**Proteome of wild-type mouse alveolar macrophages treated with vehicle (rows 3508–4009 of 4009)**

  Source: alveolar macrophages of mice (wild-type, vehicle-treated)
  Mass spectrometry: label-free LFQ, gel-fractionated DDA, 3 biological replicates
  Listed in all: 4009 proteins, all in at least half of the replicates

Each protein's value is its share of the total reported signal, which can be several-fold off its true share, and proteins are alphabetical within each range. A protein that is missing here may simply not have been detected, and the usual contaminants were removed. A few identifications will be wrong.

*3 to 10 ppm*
  Disintegrin and metalloproteinase domain-containing protein 23 (Adam23)
  AP-5 complex subunit mu-1 (Ap5m1)
  Rho GTPase-activating protein 27 (Arhgap27)
  Tether containing UBX domain for GLUT4 (Aspscr1)
  Beta-1,4-galactosyltransferase 1 (B4galt1)
  Guanine nucleotide exchange factor C9orf72 homolog (C9orf72)
  Claudin-1 (Cldn1)
  C-type lectin domain family 4 member E (Clec4e)
  CYFIP-related Rac1 interactor A (Cyria)
  DmX-like protein 1 (Dmxl1)
  Dysbindin (Dtnbp1)
  Eukaryotic translation initiation factor 1b (Eif1b)
  Acidic fibroblast growth factor intracellular-binding protein (Fibp)
  DNA helicase B (Helb)
  HIG1 domain family member 2A (Higd2a)
  Inositol polyphosphate 5-phosphatase K (Inpp5k)
  Leucine-rich repeat and calponin homology domain-containing protein 1 (Lrch1)
  Protein LSM14 homolog A (Lsm14a)
  Putative RNA-binding protein Luc7-like 1 (Luc7l)
  Protein MANBAL (Manbal)
  Mediator of RNA polymerase II transcription subunit 11 (Med11)
  Large ribosomal subunit protein uL15m (Mrpl15)
  N-alpha-acetyltransferase 11 (Naa11)
  Negative elongation factor D (Nelfcd)
  Peptide-N(4)-(N-acetyl-beta-glucosaminyl)asparagine amidase (Ngly1)
  Nucleoporin Nup37 (Nup37)
  ADP-ribose glycohydrolase OARD1 (Oard1)
  Calcium-independent phospholipase A2-gamma (Pnpla8)
  DNA-directed RNA polymerase II subunit RPB9 (Polr2i)
  DNA-directed RNA polymerase II subunit RPB11 (Polr2j)
  Ribonuclease P protein subunit p20 (Pop7)
  Peptidyl-prolyl cis-trans isomerase E (Ppie)
  Pumilio homolog 2 (Pum2)
  Guanine nucleotide exchange factor for Rab-3A (Rab3il1)
  RNA-binding protein 42 (Rbm42)
  RNA-binding motif, single-stranded-interacting protein 1 (Rbms1)
  RNA-binding motif protein, X chromosome (Rbmx)
  Rho-related GTP-binding protein RhoF (Rhof)
  Receptor-interacting serine/threonine-protein kinase 3 (Ripk3)
  Replication termination factor 2 (Rtf2)
  Protein strawberry notch homolog 1 (Sbno1)
  Serine hydroxymethyltransferase, cytosolic (Shmt1)
  Steroid receptor RNA activator 1 (Sra1)
  Phosphatidate cytidylyltransferase, mitochondrial (Tamm41)
  Tubulin-specific chaperone cofactor E-like protein (Tbcel)
  Triple functional domain protein (Trio)
  Tetratricopeptide repeat protein 9C (Ttc9c)
  Ubiquitin conjugation factor E4 B (Ube4b)
  E3 ubiquitin-protein ligase UBR3 (Ubr3)
  Uridine-cytidine kinase 2 (Uck2)
  E3 ubiquitin-protein ligase ZNRF2 (Znrf2)

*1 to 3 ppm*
  AP2-associated protein kinase 1 (Aak1)
  Mth938 domain-containing protein (Aamdc)
  ATP-dependent translocase ABCB1 (Abcb1b/Abcb1a)
  sn-1-specific diacylglycerol lipase ABHD11 (Abhd11)
  Protein Abitram (Abitram)
  Acyl-CoA dehydrogenase family member 10 (Acad10)
  Acylphosphatase-2 (Acyp2)
  AarF domain-containing protein kinase 1 (Adck1)
  Gamma-adducin (Add3)
  ATPase family gene 2 protein homolog A (Afg2a)
  Aftiphilin (Aftph)
  Arf-GAP with GTPase, ANK repeat and PH domain-containing protein 3 (Agap3)
  1-acyl-sn-glycerol-3-phosphate acyltransferase gamma (Agpat3)
  Activator of 90 kDa heat shock protein ATPase homolog 2 (Ahsa2)
  A-kinase anchor protein 10, mitochondrial (Akap10)
  Cytosolic 10-formyltetrahydrofolate dehydrogenase (Aldh1l1)
  GDP-Man:Man(3)GlcNAc(2)-PP-Dol alpha-1,2-mannosyltransferase (Alg11)
  Alpha-1,3/1,6-mannosyltransferase ALG2 (Alg2)
  Anoctamin-10 (Ano10)
  Serine/threonine-protein kinase A-Raf (Araf)
  Arfaptin-2 (Arfip2)
  Rho GTPase-activating protein 17 (Arhgap17)
  Rho GTPase-activating protein 31 (Arhgap31)
  AT-rich interactive domain-containing protein 1B (Arid1b)
  Armadillo repeat-containing protein 1 (Armc1)
  Armadillo repeat-containing protein 8 (Armc8)
  Armadillo-like helical domain-containing protein 3 (Armh3)
  Damage-control phosphatase ARMT1 (Armt1)
  Activating signal cointegrator 1 complex subunit 2 (Ascc2)
  Cyclic AMP-dependent transcription factor ATF-3 (Atf3)
  Autophagy-related protein 2 homolog A (Atg2a)
  Autophagy-related protein 2 homolog B (Atg2b)
  Serine-protein kinase ATM (Atm)
  Phospholipid-transporting ATPase VA (Atp10a)
  Phospholipid-transporting ATPase 11C (Atp11c)
  Polyamine-transporting ATPase 13A2 (Atp13a2)
  Ataxin-3 (Atxn3)
  Late secretory pathway protein AVL9 homolog (Avl9)
  Beta-1,3-glucosyltransferase (B3glct)
  BRISC and BRCA1-A complex member 1 (Babam1)
  BPTF-associated chromatin complex component 1 (Bacc1)
  BAG family molecular chaperone regulator 5 (Bag5)
  BCAS3 microtubule associated cell migration factor (Bcas3)
  Bcl-2-like protein 11 (Bcl2l11)
  Mitochondrial chaperone BCS1 (Bcs1l)
  BET1-like protein (Bet1l)
  Biogenesis of lysosome-related organelles complex 1 subunit 6 (Bloc1s6)
  Biorientation of chromosomes in cell division protein 1-like 1 (Bod1l)
  BLOC-1-related complex subunit 6 (Borcs6)
  Golgi-resident adenosine 3',5'-bisphosphate 3'-phosphatase (Bpnt2)
  BSD domain-containing protein 1 (Bsdc1)
  Bystin (Bysl)
  Complement component C9 (C9)
  Carbonic anhydrase 5B, mitochondrial (Ca5b)
  Guided entry of tail-anchored proteins factor CAMLG (Camlg)
  Peripheral plasma membrane protein CASK (Cask)
  Caspase-6 (Casp6)
  Coiled-coil domain-containing protein 167 (Ccdc167)
  Coiled-coil domain-containing protein 43 (Ccdc43)
  Mitochondrial potassium channel (Ccdc51)
  Coiled-coil domain-containing protein 6 (Ccdc6)
  Coiled-coil domain-containing protein 9 (Ccdc9)
  C-C chemokine receptor type 1 (Ccr1)
  Translation initiation factor eIF2 assembly protein (Cdc123)
  CDC42 small effector protein 2 (Cdc42se2)
  Cyclin-dependent kinase 11B (Cdk11b)
  CCAAT/enhancer-binding protein gamma (Cebpg)
  CCAAT/enhancer-binding protein zeta (Cebpz)
  CUGBP Elav-like family member 1 (Celf1)
  Centrin-3 (Cetn3)
  Cholesin (Chlsn)
  Charged multivesicular body protein 7 (Chmp7)
  Inhibitor of nuclear factor kappa-B kinase subunit alpha (Chuk)
  Anamorsin (Ciapin1)
  CCR4-NOT transcription complex subunit 11 (Cnot11)
  CCR4-NOT transcription complex subunit 2 (Cnot2)
  CCR4-NOT transcription complex subunit 3 (Cnot3)
  Protein canopy homolog 3 (Cnpy3)
  Coronin-2B (Coro2b)
  Ceramide-1-phosphate transfer protein (Cptp)
  Cleavage stimulation factor subunit 2 (Cstf2)
  RNA polymerase II subunit A C-terminal domain phosphatase (Ctdp1)
  Catenin alpha-2 (Ctnna2)
  Catenin delta-1 (Ctnnd1)
  RNA polymerase-associated protein CTR9 homolog (Ctr9)
  Cytoplasmic tRNA 2-thiolation protein 2 (Ctu2)
  CWF19-like protein 1 (Cwf19l1)
  ATP-dependent RNA helicase DDX42 (Ddx42)
  ATP-dependent RNA helicase DDX54 (Ddx54)
  DENN domain-containing protein 1A (Dennd1a)
  Delta(24)-sterol reductase (Dhcr24)
  Putative ATP-dependent RNA helicase DHX57 (Dhx57)
  ATP-dependent RNA helicase DHX8 (Dhx8)
  DnaJ homolog subfamily B member 14 (Dnajb14)
  DnaJ homolog subfamily C member 17 (Dnajc17)
  DNA (cytosine-5)-methyltransferase 3A (Dnmt3a)
  5-hydroxymethyl-dUMP N-hydrolase (Dnph1)
  Protein DOP1A (Dop1a)
  Protein dpy-30 homolog (Dpy30)
  Dymeclin (Dym)
  Evolutionarily conserved signaling intermediate in Toll pathway, mitochondrial (Ecsit)
  EH domain-binding protein 1-like protein 1 (Ehbp1l1)
  Probable RNA-binding protein EIF1AD (Eif1ad)
  Eukaryotic translation initiation factor 2D (Eif2d)
  Elongin-A (Eloa)
  Elongator complex protein 2 (Elp2)
  Elongator complex protein 3 (Elp3)
  Endonuclease G, mitochondrial (Endog)
  Protein 4.1 (Epb41)
  Endoplasmic reticulum-Golgi intermediate compartment protein 2 (Ergic2)
  3'-5' exoribonuclease 1 (Eri1)
  Glycosaminoglycan xylosylkinase (Fam20b)
  Protein FAM98A (Fam98a)
  FERRY endosomal RAB5 effector complex subunit 3 (Ferry3)
  FYVE, RhoGEF and PH domain-containing protein 3 (Fgd3)
  Fibroblast growth factor 1 (Fgf1)
  Peptidyl-prolyl cis-trans isomerase FKBP1B (Fkbp1b)
  Folliculin (Flcn)
  Filamin-B (Flnb)
  Flavin-containing monooxygenase 5 (Fmo5)
  Ketosamine-3-kinase (Fn3krp)
  Forkhead box protein K1 (Foxk1)
  pre-rRNA 2'-O-ribose RNA methyltransferase FTSJ3 (Ftsj3)
  RNA-binding protein FXR2 (Fxr2)
  GA-binding protein alpha chain (Gabpa)
  Large ribosomal subunit protein mL64 (Gadd45gip1)
  Transcriptional repressor p66 alpha (Gatad2a)
  Guanylate-binding protein 3 (Gbp3)
  Gem-associated protein 5 (Gemin5)
  ADP-ribosylation factor-binding protein GGA2 (Gga2)
  Glucose-induced degradation protein 8 homolog (Gid8)
  Bifunctional UDP-N-acetylglucosamine 2-epimerase/N-acetylmannosamine kinase (Gne)
  Dihydroxyacetone phosphate acyltransferase (Gnpat)
  Gephyrin (Gphn)
  Golgi pH regulator (Gpr89)
  G-rich sequence factor 1 (Grsf1)
  Gamma-secretase-activating protein (Gsap)
  HCLS1-associated protein X-1 (Hax1)
  Histone deacetylase 2 (Hdac2)
  HEAT repeat-containing protein 3 (Heatr3)
  HEAT repeat-containing protein 6 (Heatr6)
  Huntingtin-interacting protein 1-related protein (Hip1r)
  Histone PARylation factor 1 (Hpf1)
  BLOC-2 complex member HPS5 (Hps5)
  BLOC-2 complex member HPS6 (Hps6)
  3-keto-steroid reductase/17-beta-hydroxysteroid dehydrogenase 7 (Hsd17b7)
  Heat shock 70 kDa protein 13 (Hspa13)
  Heat shock-related 70 kDa protein 2 (Hspa2)
  Hyccin (Hycc1)
  Interferon-activable protein 211 (Ifi211/Ifi205a)
  Cation-independent mannose-6-phosphate receptor (Igf2r)
  Immunoglobulin superfamily member 6 (Igsf6)
  Chromatin-remodeling ATPase INO80 (Ino80)
  Phosphatidylinositide phosphatase SAC2 (Inpp5f)
  Integrator complex subunit 10 (Ints10)
  Integrator complex subunit 13 (IntS13)
  Integrator complex subunit 14 (Ints14)
  Integrator complex subunit 4 (Ints4)
  Integrator complex subunit 5 (Ints5)
  IQ motif and SEC7 domain-containing protein 2 (Iqsec2)
  Interferon regulatory factor 5 (Irf5)
  Influenza virus NS1A-binding protein homolog (Ivns1abp)
  E3 ubiquitin-protein ligase KCMF1 (Kcmf1)
  Small conductance calcium-activated potassium channel protein 3 (Kcnn3)
  Uncharacterized protein KIAA2013 (Kiaa2013)
  Kinesin-like protein KIF3A (Kif3a)
  Kinesin-like protein KIF3B (Kif3b)
  Kinesin-associated protein 3 (Kifap3)
  Importin subunit alpha-7 (Kpna6)
  EKC/KEOPS complex subunit Lage3 (Lage3)
  Ribosomal biogenesis protein LAS1L (Las1l)
  Lysocardiolipin acyltransferase 1 (Lclat1)
  LIM domain-containing protein 1 (Limd1)
  Hormone-sensitive lipase (Lipe)
  VIP36-like protein (Lman2l)
  DISP complex protein LRCH3 (Lrch3)
  Leucine-rich melanocyte differentiation-associated protein (Lrmda)
  Leucine zipper protein 1 (Luzp1)
  Cell growth-regulating nucleolar protein (Lyar)
  E3 ubiquitin-protein transferase MAEA (Maea)
  Transcription factor MafK (Mafk)
  m-AAA protease-interacting protein 1, mitochondrial (Maip1)
  Protein MAK16 homolog (Mak16)
  Endoplasmic reticulum mannosyl-oligosaccharide 1,2-alpha-mannosidase (Man1b1)
  Mitogen-activated protein kinase 9 (Mapk9)
  Target of rapamycin complex 2 subunit MAPKAP1 (Mapkap1)
  Protein max (Max)
  Methyl-CpG-binding domain protein 3 (Mbd3)
  Malonyl-CoA-acyl carrier protein transacylase, mitochondrial (Mcat)
  Mini-chromosome maintenance complex-binding protein (Mcmbp)
  Mapk-regulated corepressor-interacting protein 1 (Mcrip1)
  MTOR-associated protein MEAK7 (Meak7)
  Mediator of RNA polymerase II transcription subunit 17 (Med17)
  Mediator of RNA polymerase II transcription subunit 20 (Med20)
  Tyrosine-protein kinase Mer (Mertk)
  tRNA (guanine-N(7)-)-methyltransferase (Mettl1)
  RNA N(6)-adenosine-methyltransferase METTL16 (Mettl16)
  Methyltransferase-like 26 (Mettl26)
  Mitochondrial fission factor (Mff)
  Mitofusin-1 (Mfn1)
  Major facilitator superfamily domain-containing protein 8 (Mfsd8)
  MIF4G domain-containing protein (Mif4gd)
  Ubiquitin carboxyl-terminal hydrolase MINDY-2 (Mindy2)
  MIT domain-containing protein 1 (Mitd1)
  Mixed lineage kinase domain-like protein (Mlkl)
  Melanoregulin (Mreg)
  MORF4 family-associated protein 1 (Mrfap1)
  Large ribosomal subunit protein bL17m (Mrpl17)
  Large ribosomal subunit protein bL19m (Mrpl19)
  Large ribosomal subunit protein uL4m (Mrpl4)
  Large ribosomal subunit protein mL44 (Mrpl44)
  Large ribosomal subunit protein mL45 (Mrpl45)
  Large ribosomal subunit protein uL29m (Mrpl47)
  Large ribosomal subunit protein mL66 (Mrps18a)
  Small ribosomal subunit protein uS2m (Mrps2)
  Large ribosomal subunit protein mL65 (Mrps30)
  Small ribosomal subunit protein mS35 (Mrps35)
  Methylsterol monooxygenase 1 (Msmo1)
  Macrophage scavenger receptor types I and II (Msr1)
  Phosphatidylinositol-3,5-bisphosphate 3-phosphatase MTMR3 (Mtmr3)
  Poly(A) RNA polymerase, mitochondrial (Mtpap)
  Unconventional myosin-IXa (Myo9a)
  N-alpha-acetyltransferase 16, NatA auxiliary subunit (Naa16)
  N-alpha-acetyltransferase 20 (Naa20)
  NAD kinase 2, mitochondrial (Nadk2)
  Nicotinate phosphoribosyltransferase (Naprt)
  Nuclear cap-binding protein subunit 3 (Ncbp3)
  F-box only protein 50 (Nccrp1)
  Neurochondrin (Ncdn)
  NCK-interacting protein with SH3 domain (Nckipsd)
  Nuclear receptor coactivator 7 (Ncoa7)
  Nucleoporin NDC1 (Ndc1)
  NADH dehydrogenase [ubiquinone] 1 alpha subcomplex assembly factor 4 (Ndufaf4)
  Negative elongation factor A (Nelfa)
  Neudesin (Nenf)
  Nuclear transcription factor Y subunit gamma (Nfyc)
  NHS-like protein 3 (Nhsl3)
  NIF3-like protein 1 (Nif3l1)
  MKI67 FHA domain-interacting nucleolar phosphoprotein (Nifk)
  NACHT, LRR and PYD domains-containing protein 3 (Nlrp3)
  Normal mucosa of esophagus-specific gene 1 protein (Nmes1)
  Nucleolar complex protein 2 homolog (Noc2l)
  Nucleolar protein 9 (Nop9)
  N-terminal Xaa-Pro-Lys N-methyltransferase 1 (Ntmt1)
  Cytosolic Fe-S cluster assembly factor NUBP1 (Nubp1)
  NudC domain-containing protein 1 (Nudcd1)
  ADP-ribose pyrophosphatase, mitochondrial (Nudt9)
  FMR1-interacting protein NUFIP2 (Nufip2)
  Oxysterol-binding protein-related protein 2 (Osbpl2)
  OTU domain-containing protein 4 (Otud4)
  Oxidation resistance protein 1 (Oxr1)
  p21-activated protein kinase-interacting protein 1 (Pak1ip1)
  4'-phosphopantetheine phosphatase (Pank4)
  Protein PAT1 homolog 1 (Patl1)
  Prenylcysteine oxidase 1-like (Pcyox1l)
  Protein disulfide-isomerase A5 (Pdia5)
  [Pyruvate dehydrogenase [acetyl-transferring]]-phosphatase 1, mitochondrial (Pdp1)
  3-phosphoinositide-dependent protein kinase 1 (Pdpk1)
  Peflin (Pef1)
  Peroxisomal biogenesis factor 19 (Pex19)
  Phosphatase and actin regulator 4 (Phactr4)
  Phosphatidylinositol 4-kinase beta (Pi4kb)
  Piezo-type mechanosensitive ion channel component 1 (Piezo1)
  GPI ethanolamine phosphate transferase 1 (Pign)
  GPI-anchor transamidase component PIGU (Pigu)
  Phosphatidylinositol 4,5-bisphosphate 3-kinase catalytic subunit beta isoform (Pik3cb)
  1-phosphatidylinositol 3-phosphate 5-kinase (Pikfyve)
  Phosphatidylserine decarboxylase proenzyme, mitochondrial (Pisd)
  1-phosphatidylinositol 4,5-bisphosphate phosphodiesterase gamma-1 (Plcg1)
  Pleckstrin homology domain-containing family A member 1 (Plekha1)
  Pleckstrin homology domain-containing family M member 1 (Plekhm1)
  Pleckstrin homology domain-containing family M member 2 (Plekhm2)
  Plexin-D1 (Plxnd1)
  Patatin-like phospholipase domain-containing protein 6 (Pnpla6)
  DNA polymerase alpha subunit B (Pola2)
  DNA-directed RNA polymerases I and III subunit RPAC1 (Polr1c)
  Proteasome maturation protein (Pomp)
  RING-type E3 ubiquitin-protein ligase PPIL2 (Ppil2)
  Inositol hexakisphosphate and diphosphoinositol-pentakisphosphate kinase 2 (Ppip5k2)
  Serine/threonine-protein phosphatase 1 regulatory subunit 10 (Ppp1r10)
  Polyglutamine-binding protein 1 (Pqbp1)
  Pentatricopeptide repeat-containing protein 2, mitochondrial (Ptcd2)
  Phosphatidylinositol 3,4,5-trisphosphate 3-phosphatase and dual-specificity protein phosphatase PTEN (Pten)
  Pseudouridylate synthase 7 homolog (Pus7)
  Uncharacterized protein C1orf50 homolog (Q5EBG8)
  Uncharacterized protein FLJ45252 homolog (Q6PIU9)
  UPF0688 protein C1orf174 homolog (Q80WR5)
  Uncharacterized protein KIAA1143 homolog (Q8K039)
  Uncharacterized protein C19orf47 homolog (Q8R3Y5)
  UPF0598 protein C8orf82 homolog (Q8VE95)
  Protein Njmu-R1 (Q9CYI0)
  Ras-related protein Rab-6B (Rab6b)
  Rab GTPase-binding effector protein 2 (Rabep2)
  Rab GTPase-activating protein 1 (Rabgap1)
  Rab-like protein 6 (Rabl6)
  RalA-binding protein 1 (Ralbp1)
  Probable arginine--tRNA ligase, mitochondrial (Rars2)
  RAS protein activator like-3 (Rasal3)
  RNA-binding protein 15 (Rbm15)
  RNA-binding protein 7 (Rbm7)
  Retinol dehydrogenase 13 (Rdh13)
  Replication factor C subunit 2 (Rfc2)
  Replication factor C subunit 5 (Rfc5)
  Ribosomal oxygenase 2 (Riox2)
  E3 ubiquitin-protein ligase BRE1A (Rnf20)
  E3 ubiquitin-protein ligase BRE1B (Rnf40)
  Regulation of nuclear pre-mRNA domain-containing protein 2 (Rprd2)
  Ribosomal RNA processing protein 1 homolog A (Rrp1)
  U3 small nucleolar RNA-interacting protein 2 (Rrp9)
  RNA polymerase-associated protein RTF1 homolog (Rtf1)
  RUN and FYVE domain-containing protein 2 (Rufy2)
  Secretoglobin family 3A member 2 (Scgb3a2)
  Protein SCO1 homolog, mitochondrial (Sco1)
  Protein transport protein Sec16A (Sec16a)
  Vesicle-trafficking protein SEC22a (Sec22a)
  Nucleoporin SEH1 (Seh1l)
  Sideroflexin-2 (Sfxn2)
  SHC-transforming protein 1 (Shc1)
  Peroxisomal membrane protein PMP34 (Slc25a17)
  Mitochondrial nicotinamide adenine dinucleotide transporter SLC25A51 (Slc25a51)
  Equilibrative nucleoside transporter 3 (Slc29a3)
  Proton-coupled zinc antiporter SLC30A1 (Slc30a1)
  CMP-sialic acid transporter (Slc35a1)
  UDP-galactose translocator (Slc35a2)
  Choline transporter-like protein 2 (Slc44a2)
  Solute carrier family 22 member 18 (Slc67a1)
  High affinity cationic amino acid transporter 1 (Slc7a1)
  Sodium/calcium exchanger 1 (Slc8a1)
  Sodium/hydrogen exchanger 9 (Slc9a9)
  Mothers against decapentaplegic homolog 1 (Smad1/Smad5)
  SWI/SNF-related matrix-associated actin-dependent regulator of chromatin subfamily A member 2 (Smarca2)
  Sphingomyelin phosphodiesterase (Smpd1)
  Sperm-associated antigen 7 (Spag7)
  Mitochondria-eating protein (Spata18)
  Cytospin-A (Specc1l)
  Microtubule nucleation factor SSNA1 (Ssna1)
  Double-stranded RNA-binding protein Staufen homolog 1 (Stau1)
  CST complex subunit STN1 (Stn1)
  Syntaxin-16 (Stx16)
  Syntaxin-18 (Stx18)
  Syntaxin-5 (Stx5)
  Inactive C-alpha-formylglycine-generating enzyme 2 (Sumf2)
  ATP-dependent RNA helicase SUPV3L1, mitochondrial (Supv3l1)
  Pre-mRNA-splicing factor SYF2 (Syf2)
  Threonine--tRNA ligase, mitochondrial (Tars2)
  TBC1 domain family member 10A (Tbc1d10a)
  TBC1 domain family member 22A (Tbc1d22a)
  TBC1 domain family member 8B (Tbc1d8b)
  Tubulin-specific chaperone E (Tbce)
  F-box-like/WD repeat-containing protein TBL1X (Tbl1x)
  Transducin beta-like protein 3 (Tbl3)
  Tectonin beta-propeller repeat-containing protein 1 (Tecpr1)
  Testis-expressed protein 10 (Tex10)
  Transcription factor A, mitochondrial (Tfam)
  Transforming growth factor beta-1 proprotein (Tgfb1)
  tRNA (32-2'-O)-methyltransferase regulator THADA (Thada)
  Mitochondrial import inner membrane translocase subunit Tim10 B (Timm10b)
  Toll-like receptor 3 (Tlr3)
  Transmembrane 9 superfamily member 1 (Tm9sf1)
  Translation machinery-associated protein 16 (Tma16)
  Transmembrane protein 115 (Tmem115)
  Transmembrane protein 120A (Tmem120a)
  Transmembrane protein 135 (Tmem135)
  Transmembrane protein 168 (Tmem168)
  Transmembrane protein 222 (Tmem222)
  Cell cycle control protein 50A (Tmem30a)
  Transmembrane protein 41B (Tmem41b)
  182 kDa tankyrase-1-binding protein (Tnks1bp1)
  DNA topoisomerase 3-beta-1 (Top3b)
  Torsin-2A (Tor2a)
  Trafficking protein particle complex subunit 10 (Trappc10)
  Tripartite motif-containing protein 14 (Trim14)
  tRNA methyltransferase 10 homolog C (Trmt10c)
  tRNA (adenine(58)-N(1))-methyltransferase non-catalytic subunit TRM6 (Trmt6)
  tRNA (adenine(58)-N(1))-methyltransferase catalytic subunit TRMT61A (Trmt61a)
  U5 small nuclear ribonucleoprotein TSSC4 (Tssc4)
  Ubiquitin-conjugating enzyme E2 G1 (Ube2g1)
  (E3-independent) E2 ubiquitin-conjugating enzyme UBE2O (Ube2o)
  Upstream-binding protein 1 (Ubp1)
  Ubiquilin-4 (Ubqln4)
  Uridine-cytidine kinase 1 (Uck1)
  UTP--glucose-1-phosphate uridylyltransferase (Ugp2)
  Ubiquinol-cytochrome c reductase complex assembly factor 2 (Uqcc2)
  Nucleolar pre-ribosomal-associated protein 1 (Urb1)
  UV radiation resistance-associated protein (Uvrag)
  Vesicle transport through interaction with t-SNAREs homolog 1A (Vti1a)
  WASH complex subunit 3 (Washc3)
  WW domain-binding protein 11 (Wbp11)
  WD repeat and FYVE domain-containing protein 2 (Wdfy2)
  WD repeat-containing protein 3 (Wdr3)
  WD repeat-containing protein 43 (Wdr43)
  WD repeat-containing protein 46 (Wdr46)
  Methylosome protein WDR77 (Wdr77)
  WW domain-containing oxidoreductase (Wwox)
  Exportin-6 (Xpo6)
  Xylulose kinase (Xylb)
  Y-box-binding protein 3 (Ybx3)
  Protein YIPF3 (Yipf3)
  YTH domain-containing protein 1 (Ythdc1)
  Zinc finger CCCH domain-containing protein 18 (Zc3h18)
  mRNA decay activator protein ZFP36L2 (Zfp36l2)
  DBIRD complex subunit ZNF326 (Znf326)
  Zinc finger protein 593 (Znf593)

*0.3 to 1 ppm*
  Broad substrate specificity ATP-binding cassette transporter ABCG2 (Abcg2)
  A-kinase anchor protein 8-like (Akap8l)
  Anaphase-promoting complex subunit 2 (Anapc2)
  ADP-ribosylation factor-like protein 6 (Arl6)
  Armadillo repeat-containing protein 6 (Armc6)
  C2 domain-containing protein 5 (C2cd5)
  Immunoglobulin superfamily member 2 (Cd101)
  Cyclin-dependent kinase inhibitor 1B (Cdkn1b)
  ATP-dependent RNA helicase DDX24 (Ddx24)
  DENN domain-containing protein 4C (Dennd4c)
  Dolichyldiphosphatase 1 (Dolpp1)
  Alpha-ketoglutarate-dependent dioxygenase FTO (Fto)
  Intraflagellar transport protein 22 homolog (Ift22)
  Inosine-5'-monophosphate dehydrogenase 1 (Impdh1)
  Integrator complex subunit 12 (Ints12)
  Integrator complex subunit 6 (Ints6)
  Delta(14)-sterol reductase LBR (Lbr)
  Leucine-rich repeat-containing protein 41 (Lrrc41)
  Mediator of RNA polymerase II transcription subunit 14 (Med14)
  Vacuolar fusion protein MON1 homolog A (Mon1a)
  M-phase phosphoprotein 6 (Mphosph6)
  Microtubule cross-linking factor 2 (Mtcl2)
  Monofunctional C1-tetrahydrofolate synthase, mitochondrial (Mthfd1l)
  N-alpha-acetyltransferase 30 (Naa30)
  Baculoviral IAP repeat-containing protein 1e (Naip5)
  Neurobeachin-like protein 2 (Nbeal2)
  Neuroguidin (Ngdn)
  Notchless protein homolog 1 (Nle1)
  Peroxisomal membrane protein 11C (Pex11g)
  DNA-directed RNA polymerase I subunit RPA2 (Polr1b)
  Serine/threonine-protein phosphatase 4 regulatory subunit 3B (Ppp4r3b)
  Receptor-type tyrosine-protein phosphatase eta (Ptprj)
  Ribokinase (Rbks)
  Probable RNA-binding protein 19 (Rbm19)
  RNA-binding protein 28 (Rbm28)
  Long-chain fatty acid transport protein 1 (Slc27a1)
  Band 3 anion transport protein (Slc4a1)
  STE20/SPS1-related proline-alanine-rich protein kinase (Stk39)
  Syntaxin-17 (Stx17)
  Transcription initiation factor TFIID subunit 1 (Taf1)
  Tyrosine-protein kinase Tec (Tec)
  Transmembrane protein 134 (Tmem134)
  Transmembrane protein 209 (Tmem209)
  Tripartite motif-containing protein 16 (Trim16)
  Speckle targeted PIP5K1A-regulated poly(A) polymerase (Tut1)
  Vacuolar protein sorting-associated protein 37C (Vps37c)
  AN1-type zinc finger protein 2B (Zfand2b)

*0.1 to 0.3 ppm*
  AP-4 complex accessory subunit RUSC1 (Rusc1)